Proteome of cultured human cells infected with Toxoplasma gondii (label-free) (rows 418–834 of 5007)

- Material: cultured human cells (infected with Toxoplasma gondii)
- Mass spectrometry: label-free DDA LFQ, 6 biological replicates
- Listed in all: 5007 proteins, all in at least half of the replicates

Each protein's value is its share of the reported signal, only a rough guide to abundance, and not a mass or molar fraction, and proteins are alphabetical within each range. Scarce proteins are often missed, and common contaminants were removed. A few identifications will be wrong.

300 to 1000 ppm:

| gene | protein | organism |
| --- | --- | --- |
| AARS1 | Alanine--tRNA ligase, cytoplasmic | Homo sapiens |
| ABCE1 | ATP-binding cassette sub-family E member 1 | Homo sapiens |
| ACIN1 | Apoptotic chromatin condensation inducer in the nucleus | Homo sapiens |
| ADAR | Double-stranded RNA-specific adenosine deaminase | Homo sapiens |
| AIMP1 | Aminoacyl tRNA synthase complex-interacting multifunctional protein 1 | Homo sapiens |
| AKR1B1 | Aldo-keto reductase family 1 member B1 | Homo sapiens |
| ANXA5 | Annexin A5 | Homo sapiens |
| ANXA6 | Annexin A6 | Homo sapiens |
| APEX1 | DNA repair nuclease/redox regulator APEX1 | Homo sapiens |
| ARCN1 | Coatomer subunit delta | Homo sapiens |
| ARHGDIA | Rho GDP-dissociation inhibitor 1 | Homo sapiens |
| ATP5PD | ATP synthase peripheral stalk subunit d, mitochondrial | Homo sapiens |
| ATXN2L | Ataxin-2-like protein | Homo sapiens |
| BCAP31 | B-cell receptor-associated protein 31 | Homo sapiens |
| BOLA2 | BolA-like protein 2 | Homo sapiens |
| C1QBP | Complement component 1 Q subcomponent-binding protein, mitochondrial | Homo sapiens |
| CAPRIN1 | Caprin-1 | Homo sapiens |
| CBR1 | Carbonyl reductase [NADPH] 1 | Homo sapiens |
| CBS | Cystathionine beta-synthase | Homo sapiens |
| CDC37 | Hsp90 co-chaperone Cdc37 | Homo sapiens |
| CDC5L | Cell division cycle 5-like protein | Homo sapiens |
| CDK1 | Cyclin-dependent kinase 1 | Homo sapiens |
| CDKN2A | Cyclin-dependent kinase inhibitor 2A | Homo sapiens |
| CDV3 | Protein CDV3 homolog | Homo sapiens |
| CHCHD3 | MICOS complex subunit MIC19 | Homo sapiens |
| CIRBP | Cold-inducible RNA-binding protein | Homo sapiens |
| CKAP4 | Cytoskeleton-associated protein 4 | Homo sapiens |
| CKAP5 | Cytoskeleton-associated protein 5 | Homo sapiens |
| CLIC1 | Chloride intracellular channel protein 1 | Homo sapiens |
| COPA | Coatomer subunit alpha | Homo sapiens |
| COX5A | Cytochrome c oxidase subunit 5A, mitochondrial | Homo sapiens |
| CS | Citrate synthase, mitochondrial | Homo sapiens |
| CTTN | Src substrate cortactin | Homo sapiens |
| DBN1 | Drebrin | Homo sapiens |
| DCTPP1 | dCTP pyrophosphatase 1 | Homo sapiens |
| DDX46 | Probable ATP-dependent RNA helicase DDX46 | Homo sapiens |
| DEK | Protein DEK | Homo sapiens |
| DHX30 | ATP-dependent RNA helicase DHX30 | Homo sapiens |
| DIS3 | Exosome complex exonuclease RRP44 | Homo sapiens |
| DNAJC7 | DnaJ homolog subfamily C member 7 | Homo sapiens |
| DUT | Deoxyuridine 5'-triphosphate nucleotidohydrolase, mitochondrial | Homo sapiens |
| ECHS1 | Enoyl-CoA hydratase, mitochondrial | Homo sapiens |
| EIF2S1 | Eukaryotic translation initiation factor 2 subunit 1 | Homo sapiens |
| EIF3B | Eukaryotic translation initiation factor 3 subunit B | Homo sapiens |
| EIF3D | Eukaryotic translation initiation factor 3 subunit D | Homo sapiens |
| EIF5B | Eukaryotic translation initiation factor 5B | Homo sapiens |
| ENAH | Protein enabled homolog | Homo sapiens |
| ERP29 | Endoplasmic reticulum resident protein 29 | Homo sapiens |
| ETFA | Electron transfer flavoprotein subunit alpha, mitochondrial | Homo sapiens |
| ETFB | Electron transfer flavoprotein subunit beta | Homo sapiens |
| FARSB | Phenylalanine--tRNA ligase beta subunit | Homo sapiens |
| FAU | Ubiquitin-like FUBI-ribosomal protein eS30 fusion protein | Homo sapiens |
| FEN1 | Flap endonuclease 1 | Homo sapiens |
| FH | Fumarate hydratase, mitochondrial | Homo sapiens |
| FTSJ3 | pre-rRNA 2'-O-ribose RNA methyltransferase FTSJ3 | Homo sapiens |
| FUBP3 | Far upstream element-binding protein 3 | Homo sapiens |
| G3BP2 | Ras GTPase-activating protein-binding protein 2 | Homo sapiens |
| GARS1 | Glycine--tRNA ligase | Homo sapiens |
| GLUD1/GLUD2 | Glutamate dehydrogenase 1, mitochondrial | Homo sapiens |
| GRPEL1 | GrpE protein homolog 1, mitochondrial | Homo sapiens |
| GSPT1 | Eukaryotic peptide chain release factor GTP-binding subunit ERF3A | Homo sapiens |
| GTPBP4 | GTP-binding protein 4 | Homo sapiens |
| HCFC1 | Host cell factor 1 | Homo sapiens |
| HDGF | Hepatoma-derived growth factor | Homo sapiens |
| HMGB3 | High mobility group protein B3 | Homo sapiens |
| HMGN2 | Non-histone chromosomal protein HMG-17 | Homo sapiens |
| HPRT1 | Hypoxanthine-guanine phosphoribosyltransferase | Homo sapiens |
| HSP90AB2P | Putative heat shock protein HSP 90-beta 2 | Homo sapiens |
| HUWE1 | E3 ubiquitin-protein ligase HUWE1 | Homo sapiens |
| HYOU1 | Hypoxia up-regulated protein 1 | Homo sapiens |
| ILF2 | Interleukin enhancer-binding factor 2 | Homo sapiens |
| KIF5B | Kinesin-1 heavy chain | Homo sapiens |
| KTN1 | Kinectin | Homo sapiens |
| LARS1 | Leucine--tRNA ligase, cytoplasmic | Homo sapiens |
| LMNA | Prelamin-A/C | Homo sapiens |
| MAP4 | Microtubule-associated protein 4 | Homo sapiens |
| MAPRE1 | Microtubule-associated protein RP/EB family member 1 | Homo sapiens |
| MARCKSL1 | MARCKS-related protein | Homo sapiens |
| MARS1 | Methionine--tRNA ligase, cytoplasmic | Homo sapiens |
| MCM5 | DNA replication licensing factor MCM5 | Homo sapiens |
| MRTO4 | mRNA turnover protein 4 homolog | Homo sapiens |
| MTA2 | Metastasis-associated protein MTA2 | Homo sapiens |
| MTHFD1L | Monofunctional C1-tetrahydrofolate synthase, mitochondrial | Homo sapiens |
| MTHFD2 | Bifunctional methylenetetrahydrofolate dehydrogenase/cyclohydrolase, mitochondrial | Homo sapiens |
| MYL6 | Myosin light polypeptide 6 | Homo sapiens |
| OLA1 | Obg-like ATPase 1 | Homo sapiens |
| PABPC4 | Polyadenylate-binding protein 4 | Homo sapiens |
| PCMT1 | Protein-L-isoaspartate(D-aspartate) O-methyltransferase | Homo sapiens |
| PDCD11 | Protein RRP5 homolog | Homo sapiens |
| PES1 | Pescadillo homolog | Homo sapiens |
| PFDN2 | Prefoldin subunit 2 | Homo sapiens |
| PGAM5 | Serine/threonine-protein phosphatase PGAM5, mitochondrial | Homo sapiens |
| PGD | 6-phosphogluconate dehydrogenase, decarboxylating | Homo sapiens |
| PHF6 | PHD finger protein 6 | Homo sapiens |
| PNN | Pinin | Homo sapiens |
| PPIF | Peptidyl-prolyl cis-trans isomerase F, mitochondrial | Homo sapiens |
| PPM1G | Protein phosphatase 1G | Homo sapiens |
| PRPS1 | Ribose-phosphate pyrophosphokinase 1 | Homo sapiens |
| PRRC2C | Protein PRRC2C | Homo sapiens |
| PSMA2 | Proteasome subunit alpha type-2 | Homo sapiens |
| PSMA5 | Proteasome subunit alpha type-5 | Homo sapiens |
| PSMC1 | 26S proteasome regulatory subunit 4 | Homo sapiens |
| PSMC3 | 26S proteasome regulatory subunit 6A | Homo sapiens |
| PSMC4 | 26S proteasome regulatory subunit 6B | Homo sapiens |
| PSMC6 | 26S proteasome regulatory subunit 10B | Homo sapiens |
| PSME3 | Proteasome activator complex subunit 3 | Homo sapiens |
| RAB11B | Ras-related protein Rab-11B | Homo sapiens |
| RALY | RNA-binding protein Raly | Homo sapiens |
| RANBP2 | E3 SUMO-protein ligase RanBP2 | Homo sapiens |
| RARS1 | Arginine--tRNA ligase, cytoplasmic | Homo sapiens |
| RBM4 | RNA-binding protein 4 | Homo sapiens |
| RHOA | Transforming protein RhoA | Homo sapiens |
| RPL36 | Large ribosomal subunit protein eL36 | Homo sapiens |
| RPL36A | Large ribosomal subunit protein eL42 | Homo sapiens |
| RRBP1 | Ribosome-binding protein 1 | Homo sapiens |
| RRP1B | Ribosomal RNA processing protein 1 homolog B | Homo sapiens |
| RTRAF | RNA transcription, translation and transport factor protein | Homo sapiens |
| SAFB | Scaffold attachment factor B1 | Homo sapiens |
| SARNP | SAP domain-containing ribonucleoprotein | Homo sapiens |
| SEPTIN2 | Septin-2 | Homo sapiens |
| SEPTIN7 | Septin-7 | Homo sapiens |
| SF1 | Splicing factor 1 | Homo sapiens |
| SF3B3 | Splicing factor 3B subunit 3 | Homo sapiens |
| SLC25A3 | Solute carrier family 25 member 3 | Homo sapiens |
| SLC3A2 | Amino acid transporter heavy chain SLC3A2 | Homo sapiens |
| SLIRP | SRA stem-loop-interacting RNA-binding protein, mitochondrial | Homo sapiens |
| SMARCA5 | SWI/SNF-related matrix-associated actin-dependent regulator of chromatin subfamily A member 5 | Homo sapiens |
| SMC2 | Structural maintenance of chromosomes protein 2 | Homo sapiens |
| SMC4 | Structural maintenance of chromosomes protein 4 | Homo sapiens |
| SNRNP200 | U5 small nuclear ribonucleoprotein 200 kDa helicase | Homo sapiens |
| SNRPA1 | U2 small nuclear ribonucleoprotein A' | Homo sapiens |
| SNRPD1 | Small nuclear ribonucleoprotein Sm D1 | Homo sapiens |
| SNRPF | Small nuclear ribonucleoprotein F | Homo sapiens |
| SNU13 | NHP2-like protein 1 | Homo sapiens |
| SRP14 | Signal recognition particle 14 kDa protein | Homo sapiens |
| SRRT | Serrate RNA effector molecule homolog | Homo sapiens |
| SRSF4 | Serine/arginine-rich splicing factor 4 | Homo sapiens |
| SRSF7 | Serine/arginine-rich splicing factor 7 | Homo sapiens |
| SSRP1 | FACT complex subunit SSRP1 | Homo sapiens |
| STOML2 | Stomatin-like protein 2, mitochondrial | Homo sapiens |
| STRAP | Serine-threonine kinase receptor-associated protein | Homo sapiens |
| SUB1 | Activated RNA polymerase II transcriptional coactivator p15 | Homo sapiens |
| SUMO2 | Small ubiquitin-related modifier 2 | Homo sapiens |
| TALDO1 | Transaldolase | Homo sapiens |
| TARDBP | TAR DNA-binding protein 43 | Homo sapiens |
| TARS1 | Threonine--tRNA ligase 1, cytoplasmic | Homo sapiens |
| TCERG1 | Transcription elongation regulator 1 | Homo sapiens |
| TCOF1 | Treacle protein | Homo sapiens |
| TGGT1_204020 | Ribosomal protein RPL8 | Toxoplasma gondii |
| TGGT1_205700 | peptidylprolyl isomerase | Toxoplasma gondii |
| TGGT1_210690 | 40S ribosomal protein S6 | Toxoplasma gondii |
| TGGT1_215470 | Ribosomal protein | Toxoplasma gondii |
| TGGT1_225080 | Ribosomal protein RPS18 | Toxoplasma gondii |
| TGGT1_227360 | Ribosomal protein RPL3 | Toxoplasma gondii |
| TGGT1_231140 | 40S ribosomal protein S25 | Toxoplasma gondii |
| TGGT1_231640 | Alveolin domain containing intermediate filament IMC1 | Toxoplasma gondii |
| TGGT1_232710 | Small ribosomal subunit protein eS1 | Toxoplasma gondii |
| TGGT1_239100 | 40S ribosomal protein S7 | Toxoplasma gondii |
| TGGT1_239260 | Histone H4 | Toxoplasma gondii |
| TGGT1_245460 | 40S ribosomal protein S8 | Toxoplasma gondii |
| TGGT1_247550 | Heat shock protein HSP60 | Toxoplasma gondii |
| TGGT1_250770 | RNA helicase | Toxoplasma gondii |
| TGGT1_251810 | Eukaryotic translation initiation factor 5A | Toxoplasma gondii |
| TGGT1_261570 | 60S ribosomal protein L7a | Toxoplasma gondii |
| TGGT1_262670 | 60S ribosomal protein L18a | Toxoplasma gondii |
| TGGT1_263040 | Ribosomal protein RPS16 | Toxoplasma gondii |
| TGGT1_263050 | 60S ribosomal protein L13 | Toxoplasma gondii |
| TGGT1_263090 | 14-3-3 protein | Toxoplasma gondii |
| TGGT1_266960 | Tubulin beta chain | Toxoplasma gondii |
| TGGT1_268850 | phosphopyruvate hydratase | Toxoplasma gondii |
| TGGT1_273090 | Cell division protein CDC48CY | Toxoplasma gondii |
| TGGT1_305160 | Histone H2B | Toxoplasma gondii |
| TGGT1_305520 | Small ribosomal subunit protein uS5 | Toxoplasma gondii |
| TGGT1_309120 | Ribosomal protein RPL4 | Toxoplasma gondii |
| TGGT1_314810 | Ribosomal protein RPL7 | Toxoplasma gondii |
| TGGT1_321500 | RNA recognition motif-containing protein | Toxoplasma gondii |
| TOMM70 | Mitochondrial import receptor subunit TOM70 | Homo sapiens |
| TOP2A | DNA topoisomerase 2-alpha | Homo sapiens |
| TPT1 | Translationally-controlled tumor protein | Homo sapiens |
| TRMT10C | tRNA methyltransferase 10 homolog C | Homo sapiens |
| TUBB8 | Tubulin beta-8 chain | Homo sapiens |
| TXLNA | Alpha-taxilin | Homo sapiens |
| TXNDC5 | Thioredoxin domain-containing protein 5 | Homo sapiens |
| U2AF1 | Splicing factor U2AF 35 kDa subunit | Homo sapiens |
| U2AF2 | Splicing factor U2AF 65 kDa subunit | Homo sapiens |
| UBAP2L | Ubiquitin-associated protein 2-like | Homo sapiens |
| UBE2L3 | Ubiquitin-conjugating enzyme E2 L3 | Homo sapiens |
| UBTF | Nucleolar transcription factor 1 | Homo sapiens |
| UPF1 | Regulator of nonsense transcripts 1 | Homo sapiens |
| UQCRC2 | Cytochrome b-c1 complex subunit 2, mitochondrial | Homo sapiens |
| VCL | Vinculin | Homo sapiens |
| XRN2 | 5'-3' exoribonuclease 2 | Homo sapiens |

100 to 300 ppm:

| gene | protein name | matched species |
| --- | --- | --- |
| ABCF1 | ATP-binding cassette sub-family F member 1 | Homo sapiens |
| ABCF2 | ATP-binding cassette sub-family F member 2 | Homo sapiens |
| ACADM | Medium-chain specific acyl-CoA dehydrogenase, mitochondrial | Homo sapiens |
| ACAT2 | Acetyl-CoA acetyltransferase, cytosolic | Homo sapiens |
| ACO2 | Aconitate hydratase, mitochondrial | Homo sapiens |
| ACP1 | Low molecular weight phosphotyrosine protein phosphatase | Homo sapiens |
| ACTN1 | Alpha-actinin-1 | Homo sapiens |
| ADH5 | Alcohol dehydrogenase class-3 | Homo sapiens |
| ADSL | Adenylosuccinate lyase | Homo sapiens |
| ADSS2 | Adenylosuccinate synthetase isozyme 2 | Homo sapiens |
| AKAP12 | A-kinase anchor protein 12 | Homo sapiens |
| APRT | Adenine phosphoribosyltransferase | Homo sapiens |
| ARF1/ARF3 | ADP-ribosylation factor 1 | Homo sapiens |
| ASNS | Asparagine synthetase [glutamine-hydrolyzing] | Homo sapiens |
| ATP2A2 | Sarcoplasmic/endoplasmic reticulum calcium ATPase 2 | Homo sapiens |
| ATP5F1E | ATP synthase F(1) complex subunit epsilon, mitochondrial | Homo sapiens |
| ATP5IF1 | ATPase inhibitor, mitochondrial | Homo sapiens |
| ATP5ME | ATP synthase F(0) complex subunit e, mitochondrial | Homo sapiens |
| ATP5PF | ATP synthase peripheral stalk subunit F6, mitochondrial | Homo sapiens |
| ATP6V1A | V-type proton ATPase catalytic subunit A | Homo sapiens |
| BANF1 | Barrier-to-autointegration factor | Homo sapiens |
| BAZ1B | Tyrosine-protein kinase BAZ1B | Homo sapiens |
| BSG | Basigin | Homo sapiens |
| BUB3 | Mitotic checkpoint protein BUB3 | Homo sapiens |
| BZW1 | eIF5-mimic protein 2 | Homo sapiens |
| CAD | Multifunctional protein CAD | Homo sapiens |
| CAND1 | Cullin-associated NEDD8-dissociated protein 1 | Homo sapiens |
| CAP1 | Adenylyl cyclase-associated protein 1 | Homo sapiens |
| CAPZA1 | F-actin-capping protein subunit alpha-1 | Homo sapiens |
| CAPZB | F-actin-capping protein subunit beta | Homo sapiens |
| CCDC124 | Coiled-coil domain-containing protein 124 | Homo sapiens |
| CHERP | Calcium homeostasis endoplasmic reticulum protein | Homo sapiens |
| CKMT1A | Creatine kinase U-type, mitochondrial | Homo sapiens |
| CLTA | Clathrin light chain A | Homo sapiens |
| CORO1C | Coronin-1C | Homo sapiens |
| COX5B | Cytochrome c oxidase subunit 5B, mitochondrial | Homo sapiens |
| COX6C | Cytochrome c oxidase subunit 6C | Homo sapiens |
| CPNE3 | Copine-3 | Homo sapiens |
| CPOX | Oxygen-dependent coproporphyrinogen-III oxidase, mitochondrial | Homo sapiens |
| CSNK2A1/CSNK2A3 | Casein kinase II subunit alpha | Homo sapiens |
| CSTF2 | Cleavage stimulation factor subunit 2 | Homo sapiens |
| CTPS1 | CTP synthase 1 | Homo sapiens |
| CYCS | Cytochrome c | Homo sapiens |
| DARS1 | Aspartate--tRNA ligase, cytoplasmic | Homo sapiens |
| DAZAP1 | DAZ-associated protein 1 | Homo sapiens |
| DBNL | Drebrin-like protein | Homo sapiens |
| DCTN1 | Dynactin subunit 1 | Homo sapiens |
| DCTN2 | Dynactin subunit 2 | Homo sapiens |
| DDB1 | DNA damage-binding protein 1 | Homo sapiens |
| DDT/DDTL | D-dopachrome decarboxylase | Homo sapiens |
| DDX18 | ATP-dependent RNA helicase DDX18 | Homo sapiens |
| DDX19A | ATP-dependent RNA helicase DDX19A | Homo sapiens |
| DDX42 | ATP-dependent RNA helicase DDX42 | Homo sapiens |
| DHX15 | ATP-dependent RNA helicase DHX15 | Homo sapiens |
| DKC1 | H/ACA ribonucleoprotein complex subunit DKC1 | Homo sapiens |
| DSG2 | Desmoglein-2 | Homo sapiens |
| DSP | Desmoplakin | Homo sapiens |
| EDF1 | Endothelial differentiation-related factor 1 | Homo sapiens |
| EIF1 | Eukaryotic translation initiation factor 1 | Homo sapiens |
| EIF2S2 | Eukaryotic translation initiation factor 2 subunit 2 | Homo sapiens |
| EIF3E | Eukaryotic translation initiation factor 3 subunit E | Homo sapiens |
| EIF3G | Eukaryotic translation initiation factor 3 subunit G | Homo sapiens |
| EIF3H | Eukaryotic translation initiation factor 3 subunit H | Homo sapiens |
| EIF4G2 | Eukaryotic translation initiation factor 4 gamma 2 | Homo sapiens |
| EIF5 | Eukaryotic translation initiation factor 5 | Homo sapiens |
| EMD | Emerin | Homo sapiens |
| EPB41L2 | Band 4.1-like protein 2 | Homo sapiens |
| ESD | S-formylglutathione hydrolase | Homo sapiens |
| FABP5 | Fatty acid-binding protein 5 | Homo sapiens |
| FAM50A | Protein FAM50A | Homo sapiens |
| FARSA | Phenylalanine--tRNA ligase alpha subunit | Homo sapiens |
| FKBP1A | Peptidyl-prolyl cis-trans isomerase FKBP1A | Homo sapiens |
| GATAD2B | Transcriptional repressor p66-beta | Homo sapiens |
| GNL2 | Nucleolar GTP-binding protein 2 | Homo sapiens |
| GOT1 | Aspartate aminotransferase, cytoplasmic | Homo sapiens |
| GSTO1 | Glutathione S-transferase omega-1 | Homo sapiens |
| GTF2I | General transcription factor II-I | Homo sapiens |
| H1-10 | Histone H1.10 | Homo sapiens |
| HMGN1 | Non-histone chromosomal protein HMG-14 | Homo sapiens |
| HNRNPUL1 | Heterogeneous nuclear ribonucleoprotein U-like protein 1 | Homo sapiens |
| HNRNPUL2 | Heterogeneous nuclear ribonucleoprotein U-like protein 2 | Homo sapiens |
| HP1BP3 | Heterochromatin protein 1-binding protein 3 | Homo sapiens |
| HSD17B4 | Peroxisomal multifunctional enzyme type 2 | Homo sapiens |
| IK | Protein Red | Homo sapiens |
| IQGAP1 | Ras GTPase-activating-like protein IQGAP1 | Homo sapiens |
| JPT1 | Jupiter microtubule associated homolog 1 | Homo sapiens |
| KARS1 | Lysine--tRNA ligase | Homo sapiens |
| KCTD12 | BTB/POZ domain-containing protein KCTD12 | Homo sapiens |
| LARP1 | La-related protein 1 | Homo sapiens |
| LBR | Delta(14)-sterol reductase LBR | Homo sapiens |
| LETM1 | Mitochondrial proton/calcium exchanger protein | Homo sapiens |
| LONP1 | Lon protease homolog, mitochondrial | Homo sapiens |
| LRRC47 | Leucine-rich repeat-containing protein 47 | Homo sapiens |
| LYAR | Cell growth-regulating nucleolar protein | Homo sapiens |
| MAG1 | MAG1 protein | Toxoplasma gondii |
| MDC1 | Mediator of DNA damage checkpoint protein 1 | Homo sapiens |
| METAP2 | Methionine aminopeptidase 2 | Homo sapiens |
| MRI1 | Methylthioribose-1-phosphate isomerase | Homo sapiens |
| MRPS7 | Small ribosomal subunit protein uS7m | Homo sapiens |
| MTPN | Myotrophin | Homo sapiens |
| MTREX | Exosome RNA helicase MTR4 | Homo sapiens |
| NAA10 | N-alpha-acetyltransferase 10 | Homo sapiens |
| NAA15 | N-alpha-acetyltransferase 15, NatA auxiliary subunit | Homo sapiens |
| NAP1L4 | Nucleosome assembly protein 1-like 4 | Homo sapiens |
| NAT10 | RNA cytidine acetyltransferase | Homo sapiens |
| NEDD8 | Ubiquitin-like protein NEDD8 | Homo sapiens |
| NOP58 | Nucleolar protein 58 | Homo sapiens |
| NPEPPS | Puromycin-sensitive aminopeptidase | Homo sapiens |
| NSFL1C | NSFL1 cofactor p47 | Homo sapiens |
| NSUN2 | RNA cytosine C(5)-methyltransferase NSUN2 | Homo sapiens |
| NUDT21 | Cleavage and polyadenylation specificity factor subunit 5 | Homo sapiens |
| PABPN1 | Polyadenylate-binding protein 2 | Homo sapiens |
| PDHA1 | Pyruvate dehydrogenase E1 component subunit alpha, somatic form, mitochondrial | Homo sapiens |
| PDHB | Pyruvate dehydrogenase E1 component subunit beta, mitochondrial | Homo sapiens |
| PDLIM1 | PDZ and LIM domain protein 1 | Homo sapiens |
| PITPNB | Phosphatidylinositol transfer protein beta isoform | Homo sapiens |
| PLEC | Plectin | Homo sapiens |
| PMPCA | Mitochondrial-processing peptidase subunit alpha | Homo sapiens |
| PRPF6 | Pre-mRNA-processing factor 6 | Homo sapiens |
| PRPF8 | Pre-mRNA-processing-splicing factor 8 | Homo sapiens |
| PRRC2A | Protein PRRC2A | Homo sapiens |
| PSIP1 | PC4 and SFRS1-interacting protein | Homo sapiens |
| PSMB1 | Proteasome subunit beta type-1 | Homo sapiens |
| PSMB6 | Proteasome subunit beta type-6 | Homo sapiens |
| PSMC2 | 26S proteasome regulatory subunit 7 | Homo sapiens |
| PSMD1 | 26S proteasome non-ATPase regulatory subunit 1 | Homo sapiens |
| PSMD2 | 26S proteasome non-ATPase regulatory subunit 2 | Homo sapiens |
| PSMD3 | 26S proteasome non-ATPase regulatory subunit 3 | Homo sapiens |
| PSMD4 | 26S proteasome non-ATPase regulatory subunit 4 | Homo sapiens |
| PSMD7 | 26S proteasome non-ATPase regulatory subunit 7 | Homo sapiens |
| PSPC1 | Paraspeckle component 1 | Homo sapiens |
| PUF60 | Poly(U)-binding-splicing factor PUF60 | Homo sapiens |
| PYCR1 | Pyrroline-5-carboxylate reductase 1, mitochondrial | Homo sapiens |
| PYCR2 | Pyrroline-5-carboxylate reductase 2 | Homo sapiens |
| RAB7A | Ras-related protein Rab-7a | Homo sapiens |
| RBM25 | RNA-binding protein 25 | Homo sapiens |
| RBM28 | RNA-binding protein 28 | Homo sapiens |
| RBM39 | RNA-binding protein 39 | Homo sapiens |
| RBM8A | RNA-binding protein 8A | Homo sapiens |
| RNPS1 | RNA-binding protein with serine-rich domain 1 | Homo sapiens |
| RPA1 | Replication protein A 70 kDa DNA-binding subunit | Homo sapiens |
| RPL39P5/RPL39 | Putative ribosomal protein eL39-like 5 | Homo sapiens |
| RRP1 | Ribosomal RNA processing protein 1 homolog A | Homo sapiens |
| RRP12 | RRP12-like protein | Homo sapiens |
| RRS1 | Ribosome biogenesis regulatory protein homolog | Homo sapiens |
| SAE1 | SUMO-activating enzyme subunit 1 | Homo sapiens |
| SAP18 | Histone deacetylase complex subunit SAP18 | Homo sapiens |
| SARS1 | Serine--tRNA ligase, cytoplasmic | Homo sapiens |
| SCP2 | Sterol carrier protein 2 | Homo sapiens |
| SDHA | Succinate dehydrogenase [ubiquinone] flavoprotein subunit, mitochondrial | Homo sapiens |
| SERPINH1 | Serpin H1 | Homo sapiens |
| SF3A2 | Splicing factor 3A subunit 2 | Homo sapiens |
| SF3B5 | Splicing factor 3B subunit 5 | Homo sapiens |
| SFXN1 | Sideroflexin-1 | Homo sapiens |
| SNRPG/SNRPGP15 | Small nuclear ribonucleoprotein G | Homo sapiens |
| SNW1 | SNW domain-containing protein 1 | Homo sapiens |
| SNX2 | Sorting nexin-2 | Homo sapiens |
| SOD2 | Superoxide dismutase [Mn], mitochondrial | Homo sapiens |
| SON | Protein SON | Homo sapiens |
| SRP68 | Signal recognition particle subunit SRP68 | Homo sapiens |
| SRP72 | Signal recognition particle subunit SRP72 | Homo sapiens |
| SRP9 | Signal recognition particle 9 kDa protein | Homo sapiens |
| SRSF10 | Serine/arginine-rich splicing factor 10 | Homo sapiens |
| SRSF5 | Serine/arginine-rich splicing factor 5 | Homo sapiens |
| SUPT5H | Transcription elongation factor SPT5 | Homo sapiens |
| TFRC | Transferrin receptor protein 1 | Homo sapiens |
| TGGT1_204530 | Microneme protein MIC11 | Toxoplasma gondii |
| TGGT1_207440 | Ribosomal protein RPS4 | Toxoplasma gondii |
| TGGT1_207840 | Ribosomal protein RPS17 | Toxoplasma gondii |
| TGGT1_216670 | FUSE-binding protein 2 / KH-type splicing regulatory protein | Toxoplasma gondii |
| TGGT1_216880 | Guanine nucleotide-binding protein | Toxoplasma gondii |
| TGGT1_218410 | 60S acidic ribosomal protein P0 | Toxoplasma gondii |
| TGGT1_220400 | Actin depolymerizing factor ADF | Toxoplasma gondii |
| TGGT1_221210 | Peptidyl-prolyl cis-trans isomerase | Toxoplasma gondii |
| TGGT1_223050 | Ribosomal protein RPS20 | Toxoplasma gondii |
| TGGT1_225050 | Adenosylhomocysteinase | Toxoplasma gondii |
| TGGT1_226960 | Pyrophosphate--fructose 6-phosphate 1-phosphotransferase | Toxoplasma gondii |
| TGGT1_226970 | Small ribosomal subunit protein uS17 | Toxoplasma gondii |
| TGGT1_227280 | Dense granule protein GRA3 | Toxoplasma gondii |
| TGGT1_231630 | Alveolin domain containing intermediate filament IMC4 | Toxoplasma gondii |
| TGGT1_231850 | Serine-threonine phosophatase 2C (PP2C) | Toxoplasma gondii |
| TGGT1_232250 | Catalase | Toxoplasma gondii |
| TGGT1_232300 | 40S ribosomal protein S3 | Toxoplasma gondii |
| TGGT1_235470 | Myosin A | Toxoplasma gondii |
| TGGT1_243730 | Rhoptry protein ROP9 | Toxoplasma gondii |
| TGGT1_248390 | Ribosomal protein RPL26 | Toxoplasma gondii |
| TGGT1_248480 | Ribosomal protein RPS9 | Toxoplasma gondii |
| TGGT1_256760 | Pyruvate kinase | Toxoplasma gondii |
| TGGT1_259240 | 40S ribosomal protein S21 | Toxoplasma gondii |
| TGGT1_261250 | Histone H2A | Toxoplasma gondii |
| TGGT1_262620 | RNA recognition motif-containing protein | Toxoplasma gondii |
| TGGT1_263700 | Ribosomal protein RPS14 | Toxoplasma gondii |
| TGGT1_266060 | Small ribosomal subunit protein uS2 | Toxoplasma gondii |
| TGGT1_270380 | Ribosomal protein RPS13 | Toxoplasma gondii |
| TGGT1_270510 | asparagine--tRNA ligase | Toxoplasma gondii |
| TGGT1_288720 | Ribosomal protein RPL10 | Toxoplasma gondii |
| TGGT1_292130 | Ribosomal protein RPL13A | Toxoplasma gondii |
| TGGT1_293870 | Thioredoxin | Toxoplasma gondii |
| TGGT1_309820 | Ribosomal protein RPL11 | Toxoplasma gondii |
| TGGT1_313390 | Ribosomal protein RPL6 | Toxoplasma gondii |
| TGGT1_318230 | Phosphoglycerate kinase | Toxoplasma gondii |
| TGGT1_319560 | Microneme protein MIC3 | Toxoplasma gondii |
| TGGT1_320050 | Ribosomal protein RPL5 | Toxoplasma gondii |
| TGGT1_320600 | Cold-shock DNA-binding domain-containing protein | Toxoplasma gondii |
| TGGT1_324600 | Heat shock protein | Toxoplasma gondii |
| TIMM44 | Mitochondrial import inner membrane translocase subunit TIM44 | Homo sapiens |
| TP53 | Cellular tumor antigen p53 | Homo sapiens |
| TPX2 | Targeting protein for Xklp2 | Homo sapiens |
| TRA2A | Transformer-2 protein homolog alpha | Homo sapiens |
| TRMT112 | Multifunctional methyltransferase subunit TRM112-like protein | Homo sapiens |
| U2SURP | U2 snRNP-associated SURP motif-containing protein | Homo sapiens |
| UBA2 | SUMO-activating enzyme subunit 2 | Homo sapiens |
| UBE2N | Ubiquitin-conjugating enzyme E2 N | Homo sapiens |
| UBE2V2 | Ubiquitin-conjugating enzyme E2 variant 2 | Homo sapiens |
| UQCRB | Cytochrome b-c1 complex subunit 7 | Homo sapiens |
| UTP14A | U3 small nucleolar RNA-associated protein 14 homolog A | Homo sapiens |
| VARS1 | Valine--tRNA ligase | Homo sapiens |
| VBP1 | Prefoldin subunit 3 | Homo sapiens |
| VDAC3 | Non-selective voltage-gated ion channel VDAC3 | Homo sapiens |
| WARS1 | Tryptophan--tRNA ligase, cytoplasmic | Homo sapiens |
| WDR1 | WD repeat-containing protein 1 | Homo sapiens |
| YWHAG | 14-3-3 protein gamma | Homo sapiens |
| YWHAH | 14-3-3 protein eta | Homo sapiens |
| ZNF326 | DBIRD complex subunit ZNF326 | Homo sapiens |
| ZYX | Zyxin | Homo sapiens |